**Protein content of human embryoid bodies at day 3 of differentiation (1 to 280 of 9535)**

Embryoid bodies are three-dimensional aggregates that form when pluripotent stem cells are released from self-renewal conditions. They begin differentiating without direction toward the three germ layers. Here they were made from the hi12 induced pluripotent stem cell line and collected three days after induction.

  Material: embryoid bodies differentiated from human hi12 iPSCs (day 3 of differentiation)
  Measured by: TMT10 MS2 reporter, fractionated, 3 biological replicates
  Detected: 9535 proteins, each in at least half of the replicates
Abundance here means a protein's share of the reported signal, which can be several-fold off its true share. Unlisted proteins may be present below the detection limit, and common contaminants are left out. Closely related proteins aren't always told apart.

1. HSP90AB1 – Heat shock protein HSP 90-beta  3400 ppm
2. ACTB – Actin, cytoplasmic 1  3200 ppm
3. GAPDH – Glyceraldehyde-3-phosphate dehydrogenase  2500 ppm
4. HSPD1 – 60 kDa heat shock protein, mitochondrial  2500 ppm
5. DYNC1H1 – Cytoplasmic dynein 1 heavy chain 1  2500 ppm
6. PRKDC – DNA-dependent protein kinase catalytic subunit  2500 ppm
7. EEF2 – Elongation factor 2  2300 ppm
8. HSPA8 – Heat shock cognate 71 kDa protein  2200 ppm
9. EEF1A1/EEF1A1P5 – Elongation factor 1-alpha 1  2200 ppm
10. FLNA – Filamin-A  2200 ppm
11. TUBA1B – Tubulin alpha-1B chain  2000 ppm
12. MYH9 – Myosin-9  1900 ppm
13. RANBP2 – E3 SUMO-protein ligase RanBP2  1800 ppm
14. TOP2A – DNA topoisomerase 2-alpha  1800 ppm
15. NCL – Nucleolin  1800 ppm
16. MYH10 – Myosin-10  1800 ppm
17. HSPA9 – Stress-70 protein, mitochondrial  1700 ppm
18. MDN1 – Midasin  1700 ppm
19. HNRNPU – Heterogeneous nuclear ribonucleoprotein U  1700 ppm
20. TUBB2B – Tubulin beta-2B chain  1700 ppm
21. MACF1 – Microtubule actin crosslinking factor 1  1600 ppm
22. SPTBN1 – Spectrin beta chain, non-erythrocytic 1  1600 ppm
23. MKI67 – Proliferation marker protein Ki-67  1500 ppm
24. PKM – Pyruvate kinase PKM  1500 ppm
25. H2BC4 – Histone H2B type 1-C/E/F/G/I  1500 ppm
26. HNRNPM – Heterogeneous nuclear ribonucleoprotein M  1500 ppm
27. ENO1 – Alpha-enolase  1500 ppm
28. PARP1 – Poly [ADP-ribose] polymerase 1  1500 ppm
29. DNMT3B – DNA (cytosine-5)-methyltransferase 3B  1500 ppm
30. SPTAN1 – Spectrin alpha chain, non-erythrocytic 1  1500 ppm
31. HSP90B1 – Endoplasmin  1400 ppm
32. FASN – Fatty acid synthase  1400 ppm
33. PLEC – Plectin  1400 ppm
34. LRPPRC – Leucine-rich PPR motif-containing protein, mitochondrial  1400 ppm
35. L1TD1 – LINE-1 type transposase domain-containing protein 1  1400 ppm
36. ATP5F1A – ATP synthase F(1) complex subunit alpha, mitochondrial  1300 ppm
37. H4C1 – Histone H4  1300 ppm
38. EIF4A1 – Eukaryotic initiation factor 4A-I  1300 ppm
39. NPM1 – Nucleophosmin  1300 ppm
40. HSP90AA1 – Heat shock protein HSP 90-alpha  1300 ppm
41. HSPA4 – Heat shock 70 kDa protein 4  1300 ppm
42. CLTC – Clathrin heavy chain 1  1300 ppm
43. FLNB – Filamin-B  1300 ppm
44. PRPF8 – Pre-mRNA-processing-splicing factor 8  1200 ppm
45. VCL – Vinculin  1200 ppm
46. EPRS1 – Bifunctional glutamate/proline--tRNA ligase  1200 ppm
47. STIP1 – Stress-induced-phosphoprotein 1  1200 ppm
48. VCP – Transitional endoplasmic reticulum ATPase  1200 ppm
49. HSPA5 – Endoplasmic reticulum chaperone BiP  1200 ppm
50. TPR – Nucleoprotein TPR  1200 ppm
51. DHX9 – ATP-dependent RNA helicase A  1100 ppm
52. UBR4 – E3 ubiquitin-protein ligase UBR4  1100 ppm
53. SYNE2 – Nesprin-2  1100 ppm
54. NASP – Nuclear autoantigenic sperm protein  1100 ppm
55. PDIA3 – Protein disulfide-isomerase A3  1100 ppm
56. CCT8 – T-complex protein 1 subunit theta  1100 ppm
57. PPIA – Peptidyl-prolyl cis-trans isomerase A  1100 ppm
58. XRCC5 – X-ray repair cross-complementing protein 5  1100 ppm
59. PDIA4 – Protein disulfide-isomerase A4  1100 ppm
60. CCT5 – T-complex protein 1 subunit epsilon  1100 ppm
61. RRBP1 – Ribosome-binding protein 1  1000 ppm
62. GCN1 – Stalled ribosome sensor GCN1  1000 ppm
63. TLN1 – Talin-1  1000 ppm
64. TKT – Transketolase  1000 ppm
65. CKAP5 – Cytoskeleton-associated protein 5  1000 ppm
66. MATR3 – Matrin-3  1000 ppm
67. SNRNP200 – U5 small nuclear ribonucleoprotein 200 kDa helicase  1000 ppm
68. PDCD11 – Protein RRP5 homolog  1000 ppm
69. LDHB – L-lactate dehydrogenase B chain  1000 ppm
70. CHD4 – Chromodomain-helicase-DNA-binding protein 4  1000 ppm
71. CALR – Calreticulin  1000 ppm
72. DDX21 – Nucleolar RNA helicase 2  1000 ppm
73. PABPC1/PABPC3 – Polyadenylate-binding protein 1  990 ppm
74. XRCC6 – X-ray repair cross-complementing protein 6  990 ppm
75. PGK1 – Phosphoglycerate kinase 1  980 ppm
76. EIF3A – Eukaryotic translation initiation factor 3 subunit A  970 ppm
77. NUMA1 – Nuclear mitotic apparatus protein 1  960 ppm
78. ILF3 – Interleukin enhancer-binding factor 3  950 ppm
79. TRIM28 – Transcription intermediary factor 1-beta  950 ppm
80. HNRNPL – Heterogeneous nuclear ribonucleoprotein L  940 ppm
81. USP9X – Ubiquitin carboxyl-terminal hydrolase 9X  940 ppm
82. RPS2 – Small ribosomal subunit protein uS5  920 ppm
83. HNRNPA2B1 – Heterogeneous nuclear ribonucleoproteins A2/B1  920 ppm
84. MSH6 – DNA mismatch repair protein Msh6  920 ppm
85. DDX5 – Probable ATP-dependent RNA helicase DDX5  910 ppm
86. AARS1 – Alanine--tRNA ligase, cytoplasmic  900 ppm
87. ATP5F1B – ATP synthase F(1) complex subunit beta, mitochondrial  900 ppm
88. SMARCA5 – SWI/SNF-related matrix-associated actin-dependent regulator of chromatin subfamily A member 5  900 ppm
89. CSE1L – Exportin-2  900 ppm
90. SMC3 – Structural maintenance of chromosomes protein 3  890 ppm
91. PRDX1 – Peroxiredoxin-1  890 ppm
92. LMNB1 – Lamin-B1  880 ppm
93. GTF2I – General transcription factor II-I  880 ppm
94. SMC1A – Structural maintenance of chromosomes protein 1A  880 ppm
95. AASS – Alpha-aminoadipic semialdehyde synthase, mitochondrial  880 ppm
96. DSP – Desmoplakin  880 ppm
97. CANX – Calnexin  880 ppm
98. YWHAZ – 14-3-3 protein zeta/delta  870 ppm
99. CCT2 – T-complex protein 1 subunit beta  870 ppm
100. MCM3 – DNA replication licensing factor MCM3  860 ppm
101. UTP20 – Small subunit processome component 20 homolog  860 ppm
102. PFN1 – Profilin-1  860 ppm
103. H1-5 – Histone H1.5  850 ppm
104. HNRNPC – Heterogeneous nuclear ribonucleoproteins C1/C2  850 ppm
105. SMC2 – Structural maintenance of chromosomes protein 2  840 ppm
106. CCT6A – T-complex protein 1 subunit zeta  840 ppm
107. BPTF – Nucleosome-remodeling factor subunit BPTF  840 ppm
108. H3C15 – Histone H3.2  840 ppm
109. ATIC – Bifunctional purine biosynthesis protein ATIC  840 ppm
110. MTHFD1 – C-1-tetrahydrofolate synthase, cytoplasmic  840 ppm
111. RPS3A – Small ribosomal subunit protein eS1  840 ppm
112. DPYSL2 – Dihydropyrimidinase-related protein 2  830 ppm
113. IGF2BP1 – Insulin-like growth factor 2 mRNA-binding protein 1  830 ppm
114. IGF2R – Cation-independent mannose-6-phosphate receptor  830 ppm
115. DST – Dystonin  820 ppm
116. TCP1 – T-complex protein 1 subunit alpha  820 ppm
117. HNRNPK – Heterogeneous nuclear ribonucleoprotein K  810 ppm
118. RPL3 – Large ribosomal subunit protein uL3  810 ppm
119. YWHAE – 14-3-3 protein epsilon  800 ppm
120. CAD – Multifunctional protein CAD  800 ppm
121. UGP2 – UTP--glucose-1-phosphate uridylyltransferase  800 ppm
122. HUWE1 – E3 ubiquitin-protein ligase HUWE1  790 ppm
123. LARS1 – Leucine--tRNA ligase, cytoplasmic  790 ppm
124. PSIP1 – PC4 and SFRS1-interacting protein  790 ppm
125. CENPF – Centromere protein F  790 ppm
126. RPS4X – Small ribosomal subunit protein eS4, X isoform  780 ppm
127. SUPT16H – FACT complex subunit SPT16  780 ppm
128. FKBP4 – Peptidyl-prolyl cis-trans isomerase FKBP4  780 ppm
129. HK1 – Hexokinase-1  770 ppm
130. HNRNPA1/HNRNPA1L2/HNRNPA1L3 – Heterogeneous nuclear ribonucleoprotein A1  770 ppm
131. SND1 – Staphylococcal nuclease domain-containing protein 1  760 ppm
132. FSCN1 – Fascin  760 ppm
133. HEATR1 – HEAT repeat-containing protein 1  760 ppm
134. CFL1 – Cofilin-1  760 ppm
135. EZR – Ezrin  760 ppm
136. LRP1 – Prolow-density lipoprotein receptor-related protein 1  760 ppm
137. MAP4 – Microtubule-associated protein  750 ppm
138. HYOU1 – Hypoxia up-regulated protein 1  750 ppm
139. CCT3 – T-complex protein 1 subunit gamma  750 ppm
140. ADAR – Double-stranded RNA-specific adenosine deaminase  750 ppm
141. NONO – Non-POU domain-containing octamer-binding protein  740 ppm
142. CCT7 – T-complex protein 1 subunit eta  740 ppm
143. MSH2 – DNA mismatch repair protein Msh2  740 ppm
144. GSTP1 – Glutathione S-transferase P  730 ppm
145. MAP1B – Microtubule-associated protein 1B  730 ppm
146. PRRC2C – Protein PRRC2C  730 ppm
147. KRT8 – Keratin, type II cytoskeletal 8  730 ppm
148. PHGDH – D-3-phosphoglycerate dehydrogenase  730 ppm
149. IQGAP1 – Ras GTPase-activating-like protein IQGAP1  720 ppm
150. RPL4 – Large ribosomal subunit protein uL4  710 ppm
151. GDI2 – Rab GDP dissociation inhibitor beta  710 ppm
152. TOP2B – DNA topoisomerase 2-beta  710 ppm
153. CAND1 – Cullin-associated NEDD8-dissociated protein 1  710 ppm
154. ACTN4 – Alpha-actinin-4  710 ppm
155. RCC2 – Protein RCC2  710 ppm
156. DHX15 – ATP-dependent RNA helicase DHX15  700 ppm
157. RACK1 – Small ribosomal subunit protein RACK1  700 ppm
158. ALDOA – Fructose-bisphosphate aldolase A  700 ppm
159. ACACA – Acetyl-CoA carboxylase 1  700 ppm
160. PAICS – Bifunctional phosphoribosylaminoimidazole carboxylase/phosphoribosylaminoimidazole succinocarboxamide synthetase  700 ppm
161. HNRNPA3 – Heterogeneous nuclear ribonucleoprotein A3  700 ppm
162. TARS1 – Threonine--tRNA ligase 1, cytoplasmic  700 ppm
163. MCM6 – DNA replication licensing factor MCM6  700 ppm
164. MTREX – Exosome RNA helicase MTR4  700 ppm
165. TPI1 – Triosephosphate isomerase  690 ppm
166. SSB – Lupus La protein  690 ppm
167. IDH1 – Isocitrate dehydrogenase [NADP] cytoplasmic  690 ppm
168. MSN – Moesin  690 ppm
169. SYNCRIP – Heterogeneous nuclear ribonucleoprotein Q  690 ppm
170. HDLBP – Vigilin  690 ppm
171. HNRNPH1 – Heterogeneous nuclear ribonucleoprotein H  690 ppm
172. P4HB – Protein disulfide-isomerase  680 ppm
173. SFPQ – Splicing factor, proline- and glutamine-rich  680 ppm
174. HADHA – Trifunctional enzyme subunit alpha, mitochondrial  680 ppm
175. TCOF1 – Treacle protein  680 ppm
176. ATP2A2 – Sarcoplasmic/endoplasmic reticulum calcium ATPase 2  680 ppm
177. MCM5 – DNA replication licensing factor MCM5  680 ppm
178. SMC4 – Structural maintenance of chromosomes protein 4  680 ppm
179. EIF4G1 – Eukaryotic translation initiation factor 4 gamma 1  680 ppm
180. EFTUD2 – 116 kDa U5 small nuclear ribonucleoprotein component  670 ppm
181. DDX3X – RNA helicase  670 ppm
182. IARS1 – Isoleucine--tRNA ligase, cytoplasmic  670 ppm
183. BAZ1B – Tyrosine-protein kinase BAZ1B  670 ppm
184. UBTF – Nucleolar transcription factor 1  670 ppm
185. AKAP12 – A-kinase anchor protein 12  660 ppm
186. IPO5 – Importin-5  660 ppm
187. SRRM2 – Serine/arginine repetitive matrix protein 2  660 ppm
188. RIF1 – Telomere-associated protein RIF1  660 ppm
189. HSD17B4 – Peroxisomal multifunctional enzyme type 2  650 ppm
190. GOLGB1 – Golgin subfamily B member 1  650 ppm
191. TUFM – Elongation factor Tu, mitochondrial  650 ppm
192. DPYSL3 – Dihydropyrimidinase-related protein 3  640 ppm
193. SMARCA4 – SWI/SNF-related matrix-associated actin-dependent regulator of chromatin subfamily A member 4  640 ppm
194. RPL5 – Large ribosomal subunit protein uL18  640 ppm
195. SLC25A5 – ADP/ATP translocase 2  640 ppm
196. CCT4 – T-complex protein 1 subunit delta  640 ppm
197. RPS27A – Ubiquitin-ribosomal protein eS31 fusion protein  640 ppm
198. ATP1A1 – Sodium/potassium-transporting ATPase subunit alpha-1  640 ppm
199. GART – Trifunctional purine biosynthetic protein adenosine-3  630 ppm
200. SMCHD1 – Structural maintenance of chromosomes flexible hinge domain-containing protein 1  630 ppm
201. EIF5B – Eukaryotic translation initiation factor 5B  630 ppm
202. NUP93 – Nuclear pore complex protein Nup93  630 ppm
203. CSDE1 – Cold shock domain-containing protein E1  630 ppm
204. ZNF462 – Zinc finger protein 462  630 ppm
205. RPN1 – Dolichyl-diphosphooligosaccharide--protein glycosyltransferase subunit 1  630 ppm
206. SHMT2 – Serine hydroxymethyltransferase, mitochondrial  630 ppm
207. MCM7 – DNA replication licensing factor MCM7  620 ppm
208. KPNB1 – Importin subunit beta-1  620 ppm
209. GPI – Glucose-6-phosphate isomerase  620 ppm
210. GLG1 – Golgi apparatus protein 1  620 ppm
211. COPA – Coatomer subunit alpha  620 ppm
212. UBA1 – Ubiquitin-like modifier-activating enzyme 1  620 ppm
213. MCM4 – DNA replication licensing factor MCM4  620 ppm
214. DNMT1 – DNA (cytosine-5)-methyltransferase 1  620 ppm
215. CNOT1 – CCR4-NOT transcription complex subunit 1  610 ppm
216. IMMT – MICOS complex subunit MIC60  610 ppm
217. SF3B1 – Splicing factor 3B subunit 1  610 ppm
218. NAA15 – N-alpha-acetyltransferase 15, NatA auxiliary subunit  610 ppm
219. ACLY – ATP-citrate synthase  600 ppm
220. DDX46 – Probable ATP-dependent RNA helicase DDX46  600 ppm
221. VDAC2 – Non-selective voltage-gated ion channel VDAC2  600 ppm
222. NOP58 – Nucleolar protein 58  590 ppm
223. KTN1 – Kinectin  590 ppm
224. AHCY – Adenosylhomocysteinase  590 ppm
225. YARS1 – Tyrosine--tRNA ligase, cytoplasmic  590 ppm
226. RPL7 – Large ribosomal subunit protein uL30  590 ppm
227. MDH2 – Malate dehydrogenase, mitochondrial  580 ppm
228. UTRN – Utrophin  580 ppm
229. DDB1 – DNA damage-binding protein 1  580 ppm
230. AFG3L2 – Mitochondrial inner membrane m-AAA protease component AFG3L2  580 ppm
231. SMARCC1 – SWI/SNF complex subunit SMARCC1  580 ppm
232. PA2G4 – Proliferation-associated protein 2G4  580 ppm
233. WDHD1 – WD repeat and HMG-box DNA-binding protein 1  570 ppm
234. XPO1 – Exportin-1  570 ppm
235. TOP1 – DNA topoisomerase 1  570 ppm
236. PSMD1 – 26S proteasome non-ATPase regulatory subunit 1  570 ppm
237. POLR2A – DNA-directed RNA polymerase II subunit RPB1  570 ppm
238. NAT10 – RNA cytidine acetyltransferase  570 ppm
239. THRAP3 – Thyroid hormone receptor-associated protein 3  570 ppm
240. NOP56 – Nucleolar protein 56  570 ppm
241. ZNF638 – Zinc finger protein 638  570 ppm
242. KRT18 – Keratin, type I cytoskeletal 18  570 ppm
243. PTBP1 – Polypyrimidine tract-binding protein 1  560 ppm
244. ECPAS – Proteasome adapter and scaffold protein ECM29  560 ppm
245. GANAB – Neutral alpha-glucosidase AB  560 ppm
246. SERPINH1 – Serpin H1  560 ppm
247. PSMD3 – 26S proteasome non-ATPase regulatory subunit 3  560 ppm
248. ZMYM2 – Zinc finger MYM-type protein 2  560 ppm
249. SON – Protein SON  560 ppm
250. VDAC1 – Non-selective voltage-gated ion channel VDAC1  560 ppm
251. DDX18 – ATP-dependent RNA helicase DDX18  550 ppm
252. MCM2 – DNA replication licensing factor MCM2  550 ppm
253. AFDN – Afadin  550 ppm
254. FUBP1 – Far upstream element-binding protein 1  550 ppm
255. GFPT1 – Glutamine--fructose-6-phosphate aminotransferase [isomerizing] 1  550 ppm
256. DDX1 – ATP-dependent RNA helicase DDX1  550 ppm
257. KIF5B – Kinesin-1 heavy chain  540 ppm
258. RAD50 – DNA repair protein RAD50  540 ppm
259. H2AX – Histone H2AX  540 ppm
260. NUP205 – Nuclear pore complex protein Nup205  540 ppm
261. PGAM1 – Phosphoglycerate mutase 1  540 ppm
262. CTNNA1 – Catenin alpha-1  540 ppm
263. PDCD6IP – Programmed cell death 6-interacting protein  540 ppm
264. GOT2 – Aspartate aminotransferase, mitochondrial  540 ppm
265. RNF213 – E3 ubiquitin-protein ligase RNF213  540 ppm
266. PFAS – Phosphoribosylformylglycinamidine synthase  540 ppm
267. H1-3 – Histone H1.3  530 ppm
268. VARS1 – Valine--tRNA ligase  530 ppm
269. NES – Nestin  530 ppm
270. PPIB – Peptidyl-prolyl cis-trans isomerase B  530 ppm
271. UCHL1 – Ubiquitin carboxyl-terminal hydrolase isozyme L1  530 ppm
272. RTCB – RNA-splicing ligase RtcB homolog  530 ppm
273. GMPS – GMP synthase [glutamine-hydrolyzing]  530 ppm
274. TRAP1 – Heat shock protein 75 kDa, mitochondrial  530 ppm
275. RPL6 – Large ribosomal subunit protein eL6  520 ppm
276. PCBP1 – Poly(rC)-binding protein 1  520 ppm
277. KHSRP – Far upstream element-binding protein 2  520 ppm
278. PDS5A – Sister chromatid cohesion protein PDS5 homolog A  520 ppm
279. CAP1 – Adenylyl cyclase-associated protein 1  520 ppm
280. ABCF1 – ATP-binding cassette sub-family F member 1  520 ppm

Alongside abundant chaperones, cytoskeletal and glycolytic proteins, the pluripotency-associated DNA methyltransferase DNMT3B and the RNA-binding protein L1TD1 rank among the most abundant. This fits cells that have only just begun to leave the pluripotent state. Histones H2B and H4 also rank high. Values are each protein's share of the total signal, not absolute amounts.